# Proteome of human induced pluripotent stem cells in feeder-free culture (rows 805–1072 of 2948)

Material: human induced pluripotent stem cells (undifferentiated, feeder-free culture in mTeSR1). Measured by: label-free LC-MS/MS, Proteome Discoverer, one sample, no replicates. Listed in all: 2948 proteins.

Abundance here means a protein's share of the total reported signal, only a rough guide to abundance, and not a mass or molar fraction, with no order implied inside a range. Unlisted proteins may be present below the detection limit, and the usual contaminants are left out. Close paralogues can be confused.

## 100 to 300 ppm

| Symbol | Protein name |
| --- | --- |
| ACSL3 | Fatty acid CoA ligase Acsl3 |
| AHSA1 | Activator of 90 kDa heat shock protein ATPase homolog 1 |
| AIMP1 | Aminoacyl tRNA synthase complex-interacting multifunctional protein 1 |
| ALDH4A1 | Delta-1-pyrroline-5-carboxylate dehydrogenase, mitochondrial |
| APMAP | Adipocyte plasma membrane-associated protein |
| ATP5F1E | ATP synthase F(1) complex subunit epsilon, mitochondrial |
| BAG6 | Large proline-rich protein BAG6 |
| BOP1 | Ribosome biogenesis protein BOP1 |
| CALM2 | Calmodulin-2 |
| CALU | Calumenin |
| CHORDC1 | Cysteine and histidine-rich domain-containing protein 1 |
| CHTOP | Chromatin target of PRMT1 protein |
| CKAP5 | Cytoskeleton-associated protein 5 |
| CKMT1A | Creatine kinase U-type, mitochondrial |
| CLNS1A | Methylosome subunit pICln |
| CNPY2 | Protein canopy homolog 2 |
| CPNE1 | Copine-1 |
| CPSF6 | Cleavage and polyadenylation specificity factor subunit 6 |
| CSTF2T | Cleavage stimulation factor subunit 2 tau variant |
| CTPS1 | CTP synthase 1 |
| CYFIP1 | Cytoplasmic FMR1-interacting protein 1 |
| DCTN1 | Dynactin subunit 1 |
| DCTN2 | Dynactin subunit 2 |
| DDX23 | Probable ATP-dependent RNA helicase DDX23 |
| DDX50 | ATP-dependent RNA helicase DDX50 |
| DNAJC8 | DnaJ homolog subfamily C member 8 |
| DNMT1 | DNA (cytosine-5)-methyltransferase 1 |
| DRG1 | Developmentally-regulated GTP-binding protein 1 |
| EBNA1BP2 | Probable rRNA-processing protein EBP2 |
| ECHS1 | Enoyl-CoA hydratase, mitochondrial |
| ECI1 | Enoyl-CoA delta isomerase 1, mitochondrial |
| EIF2A | Eukaryotic translation initiation factor 2A |
| EIF2S1 | Eukaryotic translation initiation factor 2 subunit 1 |
| EIF4A2 | Eukaryotic initiation factor 4A-II |
| EIF5 | Eukaryotic translation initiation factor 5 |
| EIF5B | Eukaryotic translation initiation factor 5B |
| ELOC | Elongin-C |
| ERH | Enhancer of rudimentary homolog |
| FEN1 | Flap endonuclease 1 |
| GCN1 | Stalled ribosome sensor GCN1 |
| GFPT1 | Glutamine--fructose-6-phosphate aminotransferase [isomerizing] 1 |
| H1-10 | Histone H1.10 |
| HSPA2 | Heat shock-related 70 kDa protein 2 |
| LAMB1 | Laminin subunit beta-1 |
| LAMC1 | Laminin subunit gamma-1 |
| LAMTOR1 | Ragulator complex protein LAMTOR1 |
| LONP1 | Lon protease homolog, mitochondrial |
| LRP1 | Prolow-density lipoprotein receptor-related protein 1 |
| MACF1 | Microtubule-actin cross-linking factor 1, isoforms 1/2/3/4/5 |
| MRPL15 | Large ribosomal subunit protein uL15m |
| MTA3 | Metastasis-associated protein MTA3 |
| MTREX | Exosome RNA helicase MTR4 |
| MYG1 | MYG1 exonuclease |
| NDUFB10 | NADH dehydrogenase [ubiquinone] 1 beta subcomplex subunit 10 |
| NOMO2 | BOS complex subunit NOMO2 |
| NUP214 | Nuclear pore complex protein Nup214 |
| NUP35 | Nucleoporin NUP35 |
| PCK2 | Phosphoenolpyruvate carboxykinase [GTP], mitochondrial |
| PDAP1 | 28 kDa heat- and acid-stable phosphoprotein |
| PFDN2 | Prefoldin subunit 2 |
| PFDN6 | Prefoldin subunit 6 |
| PGLS | 6-phosphogluconolactonase |
| PGRMC2 | Membrane-associated progesterone receptor component 2 |
| PLS3 | Plastin-3 |
| PMPCB | Mitochondrial-processing peptidase subunit beta |
| POLR2B | DNA-directed RNA polymerase II subunit RPB2 |
| PPM1G | Protein phosphatase 1G |
| PPP2CB | Serine/threonine-protein phosphatase 2A catalytic subunit beta isoform |
| PRDX5 | Peroxiredoxin-5, mitochondrial |
| PRPF6 | Pre-mRNA-processing factor 6 |
| PRRC2A | Protein PRRC2A |
| PSMD13 | 26S proteasome non-ATPase regulatory subunit 13 |
| PTK7 | Inactive tyrosine-protein kinase 7 |
| QPRT | Nicotinate-nucleotide pyrophosphorylase [carboxylating] |
| RAB1B | Ras-related protein Rab-1B |
| RAD23B | UV excision repair protein RAD23 homolog B |
| RCN1 | Reticulocalbin-1 |
| RRP1B | Ribosomal RNA processing protein 1 homolog B |
| SART1 | U4/U6.U5 tri-snRNP-associated protein 1 |
| SCO1 | Protein SCO1 homolog, mitochondrial |
| SF3A3 | Splicing factor 3A subunit 3 |
| SNW1 | SNW domain-containing protein 1 |
| SNX2 | Sorting nexin-2 |
| SRM | Spermidine synthase |
| SRRT | Serrate RNA effector molecule homolog |
| SRSF11 | Serine/arginine-rich splicing factor 11 |
| SSBP1 | Single-stranded DNA-binding protein, mitochondrial |
| SSR4 | Translocon-associated protein subunit delta |
| STK26 | Serine/threonine-protein kinase 26 |
| TFAM | Transcription factor A, mitochondrial |
| TIMM13 | Mitochondrial import inner membrane translocase subunit Tim13 |
| TMX1 | Thioredoxin-related transmembrane protein 1 |
| TOP2B | DNA topoisomerase 2-beta |
| TPD52L2 | Tumor protein D54 |
| TRA2A | Transformer-2 protein homolog alpha |
| TSR1 | Pre-rRNA-processing protein TSR1 homolog |
| UBQLN4 | Ubiquilin-4 |
| USP10 | Ubiquitin carboxyl-terminal hydrolase 10 |
| WDHD1 | WD repeat and HMG-box DNA-binding protein 1 |
| WDR36 | WD repeat-containing protein 36 |
| WDR43 | WD repeat-containing protein 43 |
| YAP1 | Transcriptional coactivator YAP1 |

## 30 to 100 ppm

| Gene name | Protein |
| --- | --- |
| ABCF1 | ATP-binding cassette sub-family F member 1 |
| ACAT1 | Acetyl-CoA acetyltransferase, mitochondrial |
| ACTR1A | Alpha-centractin |
| AGPS | Alkyldihydroxyacetonephosphate synthase, peroxisomal |
| ARF3 | ADP-ribosylation factor 3 |
| ARL3 | ADP-ribosylation factor-like protein 3 |
| ARPC4 | Actin-related protein 2/3 complex subunit 4 |
| ARPC5 | Actin-related protein 2/3 complex subunit 5 |
| BACC1 | BPTF-associated chromatin complex component 1 |
| BCAP31 | B-cell receptor-associated protein 31 |
| BRD4 | Bromodomain-containing protein 4 |
| BTF3L4 | Transcription factor BTF3 homolog 4 |
| BZW1 | eIF5-mimic protein 2 |
| CAPN1 | Calpain-1 catalytic subunit |
| CAPZA2 | F-actin-capping protein subunit alpha-2 |
| CBX1 | Chromobox protein homolog 1 |
| CCAR1 | Cell division cycle and apoptosis regulator protein 1 |
| CCDC47 | PAT complex subunit CCDC47 |
| CDC42 | Cell division control protein 42 homolog |
| CDH1 | Cadherin-1 |
| CHERP | Calcium homeostasis endoplasmic reticulum protein |
| CLPX | ATP-dependent clpX-like chaperone, mitochondrial |
| COPE | Coatomer subunit epsilon |
| COPS4 | COP9 signalosome complex subunit 4 |
| CORO1B | Coronin-1B |
| COX6C | Cytochrome c oxidase subunit 6C |
| COX7A2 | Cytochrome c oxidase subunit 7A2, mitochondrial |
| CPSF7 | Cleavage and polyadenylation specificity factor subunit 7 |
| CPVL | Probable serine carboxypeptidase CPVL |
| CRYZ | Quinone oxidoreductase |
| CUTA | Protein CutA |
| CYB5A | Cytochrome b5 |
| DBI | Acyl-CoA-binding protein |
| DDT | D-dopachrome decarboxylase |
| DDX19A | ATP-dependent RNA helicase DDX19A |
| DECR1 | 2,4-dienoyl-CoA reductase [(3E)-enoyl-CoA-producing], mitochondrial |
| DHX30 | ATP-dependent RNA helicase DHX30 |
| DNM2 | Dynamin-2 |
| DNTTIP2 | Deoxynucleotidyltransferase terminal-interacting protein 2 |
| DYNLL1 | Dynein light chain 1, cytoplasmic |
| ECPAS | Proteasome adapter and scaffold protein ECM29 |
| EIF3K | Eukaryotic translation initiation factor 3 subunit K |
| EIF4E | Eukaryotic translation initiation factor 4E |
| ELOB | Elongin-B |
| ERBB2 | Receptor tyrosine-protein kinase erbB-2 |
| ESD | S-formylglutathione hydrolase |
| ESRP1 | Epithelial splicing regulatory protein 1 |
| EXOSC10 | Exosome complex component 10 |
| FAM136A | Protein FAM136A |
| FGF2 | Fibroblast growth factor 2 |
| FKBP8 | Peptidyl-prolyl cis-trans isomerase FKBP8 |
| G6PD | Glucose-6-phosphate 1-dehydrogenase |
| GATD3A/GATD3B | Glutamine amidotransferase-like class 1 domain-containing protein 3B, mitochondrial |
| GCDH | Glutaryl-CoA dehydrogenase, mitochondrial |
| GFM1 | Elongation factor G, mitochondrial |
| GPC4 | Glypican-4 |
| GRPEL1 | GrpE protein homolog 1, mitochondrial |
| GSN | Gelsolin |
| GSR | Glutathione reductase, mitochondrial |
| HMGA2 | High mobility group protein HMGI-C |
| HMGN2 | Non-histone chromosomal protein HMG-17 |
| HNRNPH2 | Heterogeneous nuclear ribonucleoprotein H2 |
| IPO7 | Importin-7 |
| IST1 | IST1 homolog |
| IVD | Isovaleryl-CoA dehydrogenase, mitochondrial |
| KTN1 | Kinectin |
| LAMP1 | Lysosome-associated membrane glycoprotein 1 |
| LLGL1 | Lethal(2) giant larvae protein homolog 1 |
| LSM6 | U6 snRNA-associated Sm-like protein LSm6 |
| LSS | Lanosterol synthase |
| MAGED2 | Melanoma-associated antigen D2 |
| MAGOHB | Protein mago nashi homolog 2 |
| MAP7 | Ensconsin |
| MARCKSL1 | MARCKS-related protein |
| MAT2B | Methionine adenosyltransferase 2 subunit beta |
| METAP1 | Methionine aminopeptidase 1 |
| MIX23 | Protein MIX23 |
| MLEC | Malectin |
| MOGS | Mannosyl-oligosaccharide glucosidase |
| MPST | 3-mercaptopyruvate sulfurtransferase |
| MRPL11 | Large ribosomal subunit protein uL11m |
| MRPS22 | Small ribosomal subunit protein mS22 |
| MTA1 | Metastasis-associated protein MTA1 |
| MTA2 | Metastasis-associated protein MTA2 |
| MTAP | S-methyl-5'-thioadenosine phosphorylase |
| MTCH2 | Mitochondrial carrier homolog 2 |
| MTHFD2 | Bifunctional methylenetetrahydrofolate dehydrogenase/cyclohydrolase, mitochondrial |
| MYEF2 | Myelin expression factor 2 |
| NAA10 | N-alpha-acetyltransferase 10 |
| NAA15 | N-alpha-acetyltransferase 15, NatA auxiliary subunit |
| NAMPT | Nicotinamide phosphoribosyltransferase |
| NLN | Neurolysin, mitochondrial |
| NMT1 | Glycylpeptide N-tetradecanoyltransferase 1 |
| NOL6 | Nucleolar protein 6 |
| NOL7 | U3 small nucleolar RNA-associated protein NOL7 |
| NRAS | GTPase NRas |
| NSFL1C | NSFL1 cofactor p47 |
| NUCB1 | Nucleobindin-1 |
| NUP107 | Nuclear pore complex protein Nup107 |
| NUP133 | Nuclear pore complex protein Nup133 |
| NUP43 | Nucleoporin Nup43 |
| NUP50 | Nuclear pore complex protein Nup50 |
| OCIAD1 | OCIA domain-containing protein 1 |
| OTUB1 | Ubiquitin thioesterase OTUB1 |
| PAFAH1B1 | Platelet-activating factor acetylhydrolase IB subunit beta |
| PCNP | PEST proteolytic signal-containing nuclear protein |
| PIN4 | Peptidyl-prolyl cis-trans isomerase NIMA-interacting 4 |
| PLIN3 | Perilipin-3 |
| PNN | Pinin |
| PNPT1 | Polyribonucleotide nucleotidyltransferase 1, mitochondrial |
| POLR2E | DNA-directed RNA polymerases I, II, and III subunit RPABC1 |
| PPIL1 | Peptidyl-prolyl cis-trans isomerase-like 1 |
| PPP1CB | Serine/threonine-protein phosphatase PP1-beta catalytic subunit |
| PPT1 | Palmitoyl-protein thioesterase 1 |
| PRMT5 | Protein arginine N-methyltransferase 5 |
| PRPF4 | U4/U6 small nuclear ribonucleoprotein Prp4 |
| PRPF40A | Pre-mRNA-processing factor 40 homolog A |
| PSMD8 | 26S proteasome non-ATPase regulatory subunit 8 |
| PTBP2 | Polypyrimidine tract-binding protein 2 |
| PWP1 | Periodic tryptophan protein 1 homolog |
| PYM1 | Partner of Y14 and mago |
| QKI | KH domain-containing RNA-binding protein QKI |
| RAB14 | Ras-related protein Rab-14 |
| RAB2A | Ras-related protein Rab-2A |
| RAE1 | mRNA export factor RAE1 |
| RALA | Ras-related protein Ral-A |
| RAP1B | Ras-related protein Rap-1b |
| RPA3 | Replication protein A 14 kDa subunit |
| RPL37A | Large ribosomal subunit protein eL43 |
| RRS1 | Ribosome biogenesis regulatory protein homolog |
| SAE1 | SUMO-activating enzyme subunit 1 |
| SAP18 | Histone deacetylase complex subunit SAP18 |
| SARS1 | Serine--tRNA ligase, cytoplasmic |
| SART3 | Spliceosome associated factor 3, U4/U6 recycling protein |
| SCD | Stearoyl-CoA desaturase |
| SCFD1 | Sec1 family domain-containing protein 1 |
| SEC22B | Vesicle-trafficking protein SEC22b |
| SGTA | Small glutamine-rich tetratricopeptide repeat-containing protein alpha |
| SMARCE1 | SWI/SNF-related matrix-associated actin-dependent regulator of chromatin subfamily E member 1 |
| SNRPA | U1 small nuclear ribonucleoprotein A |
| SNRPF | Small nuclear ribonucleoprotein F |
| SRI | Sorcin |
| SRPRB | Signal recognition particle receptor subunit beta |
| SRSF5 | Serine/arginine-rich splicing factor 5 |
| STAU1 | Double-stranded RNA-binding protein Staufen homolog 1 |
| TAGLN2 | Transgelin-2 |
| TIMM44 | Mitochondrial import inner membrane translocase subunit TIM44 |
| TMEM43 | Transmembrane protein 43 |
| TMSB10 | Thymosin beta-10 |
| TMSB4X | Thymosin beta-4 |
| TNKS1BP1 | 182 kDa tankyrase-1-binding protein |
| TOMM22 | Mitochondrial import receptor subunit TOM22 homolog |
| TOMM40 | Mitochondrial import receptor subunit TOM40 homolog |
| TTLL12 | Tubulin--tyrosine ligase-like protein 12 |
| TXNDC17 | Thioredoxin domain-containing protein 17 |
| U2SURP | U2 snRNP-associated SURP motif-containing protein |
| UBE2D3 | Ubiquitin-conjugating enzyme E2 D3 |
| UBE2K | Ubiquitin-conjugating enzyme E2 K |
| UQCRB | Cytochrome b-c1 complex subunit 7 |
| UQCRFS1P1 | Putative cytochrome b-c1 complex subunit Rieske-like protein 1 |
| UTP20 | Small subunit processome component 20 homolog |
| VAPA | Vesicle-associated membrane protein-associated protein A |
| VCAN | Versican core protein |
| WBP11 | WW domain-binding protein 11 |
| WDR18 | WD repeat-containing protein 18 |
| WDR77 | Methylosome protein WDR77 |